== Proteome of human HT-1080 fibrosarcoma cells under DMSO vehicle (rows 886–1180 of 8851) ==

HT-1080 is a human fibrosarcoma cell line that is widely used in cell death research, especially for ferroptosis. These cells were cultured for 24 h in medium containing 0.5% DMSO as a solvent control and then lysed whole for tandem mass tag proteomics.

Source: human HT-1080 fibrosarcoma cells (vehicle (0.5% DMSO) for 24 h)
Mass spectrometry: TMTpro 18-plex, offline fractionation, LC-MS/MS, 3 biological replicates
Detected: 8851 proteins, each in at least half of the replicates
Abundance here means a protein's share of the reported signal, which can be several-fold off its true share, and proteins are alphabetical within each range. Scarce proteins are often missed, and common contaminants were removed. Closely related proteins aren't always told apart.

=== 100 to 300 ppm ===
symbol	name
ABCF2	ATP-binding cassette sub-family F member 2
ACAT2	Acetyl-CoA acetyltransferase, cytosolic
ACOT7	Cytosolic acyl coenzyme A thioester hydrolase
ACSL4	Long-chain-fatty-acid--CoA ligase 4
ACTL8	Actin-like protein 8
ACTR1A	Alpha-centractin
ADSL	Isoform of P30566, Adenylosuccinate lyase
AHCTF1	Protein ELYS
AIFM1	Apoptosis-inducing factor 1, mitochondrial
AIMP2	Aminoacyl tRNA synthase complex-interacting multifunctional protein 2
ALYREF	Isoform of Q86V81, Aly/REF export factor
ANP32B	Acidic leucine-rich nuclear phosphoprotein 32 family member B
AP3B1	Isoform of O00203, AP-3 complex subunit beta
AP3D1	AP-3 complex subunit delta-1
APEH	Isoform of P13798, Acylamino-acid-releasing enzyme
AQR	RNA helicase aquarius
ARFIP1	Arfaptin-1
ARHGDIA	Rho GDP-dissociation inhibitor 1
ARHGEF1	Isoform of Q92888, Rho guanine nucleotide exchange factor 1
ASAP2	Arf-GAP with SH3 domain, ANK repeat and PH domain-containing protein 2
ATG3	Ubiquitin-like-conjugating enzyme ATG3
ATL3	Atlastin-3
ATP2B1	Plasma membrane calcium-transporting ATPase 1
ATP5IF1	ATPase inhibitor, mitochondrial
ATP5PB	ATP synthase peripheral stalk subunit b, mitochondrial
ATP6V1C1	V-type proton ATPase subunit C 1
ATXN10	Ataxin-10
BAG2	BAG family molecular chaperone regulator 2
BCAT1	Branched-chain-amino-acid aminotransferase, cytosolic
BICD2	Protein bicaudal D homolog 2
BOD1L1	Isoform of Q8NFC6, Biorientation of chromosomes in cell division 1 like 1
BOLA2	BolA-like protein 2
BOP1	Ribosome biogenesis protein BOP1
BUB3	Mitotic checkpoint protein BUB3
BYSL	Bystin
CAPN1	Calpain-1 catalytic subunit
CARM1	Histone-arginine methyltransferase CARM1
CAVIN1	Caveolae-associated protein 1
CBS	Cystathionine beta-synthase
CBX3	Chromobox protein homolog 3
CBX5	Chromobox protein homolog 5
CCAR1	Cell division cycle and apoptosis regulator protein 1
CCDC47	PAT complex subunit CCDC47
CCN1	CCN family member 1
CDC42	Cell division control protein 42 homolog
CDC42BPB	Isoform of Q9Y5S2, non-specific serine/threonine protein kinase
CDK1	Cyclin-dependent kinase 1
CENPF	Centromere protein F
CIP2A	Protein CIP2A
CLINT1	Clathrin interactor 1
CLPX	ATP-dependent clpX-like chaperone, mitochondrial
CLUH	Isoform of O75153, Clustered mitochondria protein homolog
COLGALT1	Procollagen galactosyltransferase 1
COMT	Catechol O-methyltransferase
COPS5	COP9 signalosome complex subunit 5
COX4I1	Cytochrome c oxidase subunit 4 isoform 1, mitochondrial
CPD	Carboxypeptidase D
CPNE1	Copine-1
CPSF3	Cleavage and polyadenylation specificity factor subunit 3
CRTAP	Cartilage-associated protein
CTBP2	C-terminal-binding protein 2
CTNNB1	Isoform of P35222, Catenin beta 1
CTNND1	Catenin delta-1
CTSA	Isoform of P10619, Carboxypeptidase
CUL2	Cullin-2
CUL3	Cullin-3
DAP3	Small ribosomal subunit protein mS29
DDX19B	ATP-dependent RNA helicase DDX19B
DDX24	ATP-dependent RNA helicase DDX24
DDX47	Probable ATP-dependent RNA helicase DDX47
DDX6	Probable ATP-dependent RNA helicase DDX6
DLAT	Dihydrolipoyllysine-residue acetyltransferase component of pyruvate dehydrogenase complex, mitochondrial
DNAAF5	Dynein axonemal assembly factor 5
DNAJB6	Isoform of O75190, DnaJ heat shock protein family (Hsp40) member B6
DNAJC10	DnaJ homolog subfamily C member 10
DNAJC13	DnaJ homolog subfamily C member 13
DPYSL3	Dihydropyrimidinase-related protein 3
DRG1	Developmentally-regulated GTP-binding protein 1
DTYMK	Thymidylate kinase
EBNA1BP2	Probable rRNA-processing protein EBP2
EFHD2	EF-hand domain-containing protein D2
EIF3M	Eukaryotic translation initiation factor 3 subunit M
EIF5	Eukaryotic translation initiation factor 5
EIF6	Eukaryotic translation initiation factor 6
ELAC2	Zinc phosphodiesterase ELAC protein 2
ELAVL1	ELAV-like protein 1
ELOB	Elongin-B
EMC1	ER membrane protein complex subunit 1
ERLIN1	Erlin-1
ERLIN2	Erlin-2
ETF1	Eukaryotic peptide chain release factor subunit 1
EWSR1	Isoform of Q01844, EWS RNA binding protein 1
FAF2	FAS-associated factor 2
FARSA	Phenylalanine--tRNA ligase alpha subunit
FDXR	NADPH:adrenodoxin oxidoreductase, mitochondrial
FERMT2	Fermitin family homolog 2
FMC1	Protein FMC1 homolog
GALE	UDP-glucose 4-epimerase
GAPVD1	GTPase-activating protein and VPS9 domain-containing protein 1
GAR1	H/ACA ribonucleoprotein complex subunit 1
GEMIN5	Gem-associated protein 5
GET3	ATPase GET3
GFPT1	Glutamine--fructose-6-phosphate aminotransferase [isomerizing] 1
GLOD4	Glyoxalase domain-containing protein 4
GLRX3	Glutaredoxin-3
GLS	Glutaminase kidney isoform, mitochondrial
GNAI3	Guanine nucleotide-binding protein G(i) subunit alpha-3
GNL3	Guanine nucleotide-binding protein-like 3
GNS	N-acetylglucosamine-6-sulfatase
GOLIM4	Golgi integral membrane protein 4
GPX1	Glutathione peroxidase 1
GPX8	Probable glutathione peroxidase 8
GRSF1	G-rich sequence factor 1
GSN	Gelsolin
GSR	Glutathione reductase, mitochondrial
HGS	Isoform of O14964, Hepatocyte growth factor-regulated tyrosine kinase substrate
HINT1	Adenosine 5'-monophosphoramidase HINT1
HMGN4	High mobility group nucleosome-binding domain-containing protein 4
HNRNPF	Heterogeneous nuclear ribonucleoprotein F
HNRNPH2	Heterogeneous nuclear ribonucleoprotein H2
HNRNPUL1	Heterogeneous nuclear ribonucleoprotein U-like protein 1
HSD17B10	3-hydroxyacyl-CoA dehydrogenase type-2
HTATSF1	17S U2 SnRNP complex component HTATSF1
IDH1	Isocitrate dehydrogenase [NADP] cytoplasmic
IGF2BP1	Insulin-like growth factor 2 mRNA-binding protein 1
INF2	Isoform of Q27J81, Inverted formin 2
IPO4	Importin-4
IPO9	Importin-9
IQGAP3	Ras GTPase-activating-like protein IQGAP3
LAMB3	Laminin subunit beta-3
LAMP1	Lysosome-associated membrane glycoprotein 1
LAS1L	Ribosomal biogenesis protein LAS1L
LRRC47	Leucine-rich repeat-containing protein 47
LSG1	Large subunit GTPase 1 homolog
LSM6	U6 snRNA-associated Sm-like protein LSm6
MAD2L1	Mitotic spindle assembly checkpoint protein MAD2A
MAGED2	Melanoma-associated antigen D2
ME1	NADP-dependent malic enzyme
MESD	LRP chaperone MESD
MIF	Macrophage migration inhibitory factor
MRPS22	Small ribosomal subunit protein mS22
MRPS27	Small ribosomal subunit protein mS27
MT2A	Metallothionein-2
MTDH	Protein LYRIC
MTHFD2	Bifunctional methylenetetrahydrofolate dehydrogenase/cyclohydrolase, mitochondrial
MYDGF	Myeloid-derived growth factor
MYO6	Unconventional myosin-VI
NAA10	N-alpha-acetyltransferase 10
NAA50	N-alpha-acetyltransferase 50
NANS	N-acetylneuraminate-9-phosphate synthase
NAP1L4	Nucleosome assembly protein 1-like 4
NAPA	Alpha-soluble NSF attachment protein
NCAPD2	Condensin complex subunit 1
NCKAP1	Nck-associated protein 1
NDUFS2	NADH dehydrogenase [ubiquinone] iron-sulfur protein 2, mitochondrial
NDUFV1	NADH dehydrogenase [ubiquinone] flavoprotein 1, mitochondrial
NKRF	Isoform of O15226, NFKB repressing factor
NNMT	Nicotinamide N-methyltransferase
NOC3L	Nucleolar complex protein 3 homolog
NOL11	Nucleolar protein 11
NPC2	Isoform of P61916, NPC intracellular cholesterol transporter 2
NRDC	Nardilysin
NSF	Vesicle-fusing ATPase
NUP188	Nucleoporin NUP188
NUP50	Nuclear pore complex protein Nup50
OGA	Protein O-GlcNAcase
OGDH	2-oxoglutarate dehydrogenase complex component E1
PACSIN2	Protein kinase C and casein kinase substrate in neurons protein 2
PAPSS1	Bifunctional 3'-phosphoadenosine 5'-phosphosulfate synthase 1
PCM1	Isoform of Q15154, Pericentriolar material 1
PDE12	2',5'-phosphodiesterase 12
PDHA1	Isoform of P08559, Pyruvate dehydrogenase E1 component subunit alpha
PDS5B	Sister chromatid cohesion protein PDS5 homolog B
PEBP1	Phosphatidylethanolamine-binding protein 1
PEDS1-UBE2V1	PEDS1-UBE2V1 readthrough, HCG2044781
PFAS	Phosphoribosylformylglycinamidine synthase
PGAM5	Isoform of Q96HS1, PGAM family member 5, mitochondrial serine/threonine protein phosphatase
PHF5A	PHD finger-like domain-containing protein 5A
PLOD1	Procollagen-lysine,2-oxoglutarate 5-dioxygenase 1
PML	Protein PML
PNO1	RNA-binding protein PNO1
PODXL	Podocalyxin
POLR1A	DNA-directed RNA polymerase I subunit RPA1
POLR1B	DNA-directed RNA polymerase I subunit RPA2
POR	NADPH--cytochrome P450 reductase
PPIE	Peptidyl-prolyl cis-trans isomerase E
PPIF	Peptidyl-prolyl cis-trans isomerase F, mitochondrial
PPP3CA	Protein phosphatase 3 catalytic subunit alpha
PPP5C	Serine/threonine-protein phosphatase 5
PRDX5	Peroxiredoxin-5, mitochondrial
PREP	Prolyl endopeptidase
PRKAR1A	cAMP-dependent protein kinase type I-alpha regulatory subunit
PRPS1	Ribose-phosphate pyrophosphokinase 1
PSMD4	Isoform of P55036, 26S proteasome non-ATPase regulatory subunit 4
PTPN1	Tyrosine-protein phosphatase non-receptor type 1
PWP2	Periodic tryptophan protein 2 homolog
PXN	Isoform of P49023, Paxillin
RAB10	Ras-related protein Rab-10
RAB5B	Ras-related protein Rab-5B
RABEP1	Rab GTPase-binding effector protein 1
RABGAP1	Rab GTPase-activating protein 1
RAC1	Isoform of P63000, Rac family small GTPase 1
RANBP1	Ran-specific GTPase-activating protein
RBM12	RNA-binding protein 12
RBM39	RNA-binding protein 39
RCC1	Regulator of chromosome condensation
RDX	Radixin
REEP5	Receptor expression-enhancing protein 5
RIF1	Telomere-associated protein RIF1
RMDN1	Regulator of microtubule dynamics protein 1
RNF213	E3 ubiquitin-protein ligase RNF213
RNPEP	Aminopeptidase B
RO60	RNA-binding protein RO60
ROCK1	Rho-associated protein kinase 1
ROCK2	Rho-associated protein kinase 2
RPL10	Large ribosomal subunit protein uL16
RPL29	Isoform of P47914, 60S ribosomal protein L29
RPL32	Isoform of P62910, Ribosomal protein L32
RPS15A	Small ribosomal subunit protein uS8
RPS26	Small ribosomal subunit protein eS26
RRM1	Ribonucleoside-diphosphate reductase large subunit
RRP1	Ribosomal RNA processing protein 1 homolog A
RRP9	U3 small nucleolar RNA-interacting protein 2
S100A10	Protein S100-A10
SACM1L	Isoform of Q9NTJ5, SAC1 like phosphatidylinositide phosphatase
SACS	Isoform of Q9NZJ4, Sacsin molecular chaperone
SAMM50	Sorting and assembly machinery component 50 homolog
SAP18	Histone deacetylase complex subunit SAP18
SCP2	Sterol carrier protein 2
SCRIB	Isoform of Q14160, Scribble planar cell polarity protein
SEC22B	Vesicle-trafficking protein SEC22b
SEC24C	Protein transport protein Sec24C
SEC63	Translocation protein SEC63 homolog
SEPTIN2	Septin-2
SERPINB5	Serpin B5
SKIC8	Superkiller complex protein 8
SLC25A11	Mitochondrial 2-oxoglutarate/malate carrier protein
SLC35B2	Adenosine 3'-phospho 5'-phosphosulfate transporter 1
SLC38A1	Isoform of Q9H2H9, Solute carrier family 38 member 1
SLFN5	Schlafen family member 5
SLK	STE20-like serine/threonine-protein kinase
SMU1	WD40 repeat-containing protein SMU1
SNRPA1	U2 small nuclear ribonucleoprotein A'
SNRPD1	Small nuclear ribonucleoprotein Sm D1
SNRPF	Small nuclear ribonucleoprotein F
SNW1	SNW domain-containing protein 1
SNX3	Sorting nexin-3
SON	Protein SON
SPAG9	C-Jun-amino-terminal kinase-interacting protein 4
SQOR	Sulfide:quinone oxidoreductase, mitochondrial
SRM	Spermidine synthase
SRP14	Signal recognition particle 14 kDa protein
SRPK1	SRSF protein kinase 1
SRPRB	Signal recognition particle receptor subunit beta
SSBP1	Single-stranded DNA-binding protein, mitochondrial
STT3A	Dolichyl-diphosphooligosaccharide--protein glycosyltransferase subunit STT3A
SUB1	Activated RNA polymerase II transcriptional coactivator p15
SUCLG1	Succinate--CoA ligase [ADP/GDP-forming] subunit alpha, mitochondrial
SUGT1	Protein SGT1 homolog
TBC1D15	TBC1 domain family member 15
TBL3	Transducin beta-like protein 3
THBS1	Thrombospondin-1
TJP1	Isoform of Q07157, Tight junction protein 1
TM9SF3	Transmembrane 9 superfamily member 3
TMED2	Transmembrane emp24 domain-containing protein 2
TMEM109	Voltage-gated monoatomic cation channel TMEM109
TMSB10	Thymosin beta-10
TMX2	Thioredoxin-related transmembrane protein 2
TP53BP1	TP53-binding protein 1
TPM4	Tropomyosin alpha-4 chain
TRMT10C	tRNA methyltransferase 10 homolog C
TSN	Translin
TTLL12	Tubulin--tyrosine ligase-like protein 12
TUBB	Tubulin beta chain
TXNDC12	Thioredoxin domain-containing protein 12
U2AF1	Splicing factor U2AF 35 kDa subunit
UBLCP1	Ubiquitin-like domain-containing CTD phosphatase 1
UBR5	E3 ubiquitin-protein ligase UBR5
UBTF	Nucleolar transcription factor 1
UBXN1	UBX domain-containing protein 1
UCHL3	Ubiquitin carboxyl-terminal hydrolase isozyme L3
UGDH	UDP-glucose 6-dehydrogenase
UHRF1	E3 ubiquitin-protein ligase UHRF1
UNC45A	Protein unc-45 homolog A
UQCRFS1	Cytochrome b-c1 complex subunit Rieske, mitochondrial
URB1	Nucleolar pre-ribosomal-associated protein 1
VPS26A	Vacuolar protein sorting-associated protein 26A
VPS4B	Vacuolar protein sorting-associated protein 4B
WDR12	Ribosome biogenesis protein WDR12
XAB2	Pre-mRNA-splicing factor SYF1
XPO5	Exportin-5
XPOT	Exportin-T
YME1L1	ATP-dependent zinc metalloprotease YME1L1
ZC3H15	Zinc finger CCCH domain-containing protein 15
ZC3H18	Isoform of Q86VM9, Zinc finger CCCH-type containing 18